== Zea mays 40S ribosomal protein SA (ZEAMMB73_Zm00001d006871) ==

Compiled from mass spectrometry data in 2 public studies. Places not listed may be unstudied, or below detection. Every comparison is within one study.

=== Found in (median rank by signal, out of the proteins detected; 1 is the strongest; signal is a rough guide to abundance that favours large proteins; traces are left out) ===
• leaf	no. 180 of 1700 (1 study)
• embryo	no. 640 of 1700 (1 study)
• callus	no. 710 of 1400 (1 study)

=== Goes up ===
• callus induced in culture from mature zygotic embryos of maize Tuxpeño VS-535 vs mature zygotic embryos of maize Tuxpeño VS-535; callus induced from mature embryo (one month) vs mature embryo: 1.7x (n=3)